## nuoB – NADH-quinone oxidoreductase subunit B in Francisella tularensis

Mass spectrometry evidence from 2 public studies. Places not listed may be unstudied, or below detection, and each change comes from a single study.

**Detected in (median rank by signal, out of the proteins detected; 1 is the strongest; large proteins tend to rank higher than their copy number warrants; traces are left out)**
  cultured cells: rank 540 of 1300 (1 study)

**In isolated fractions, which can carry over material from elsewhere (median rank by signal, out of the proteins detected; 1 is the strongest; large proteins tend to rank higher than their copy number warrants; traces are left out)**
  cultured cells, membranes: rank 220 of 1100 (1 study)

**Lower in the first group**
  membrane-enriched fraction of Francisella tularensis subsp. novicida U112 cultures; lpxD1 null mutant vs wild type, both at 21 °C: 1.7-fold (n=3)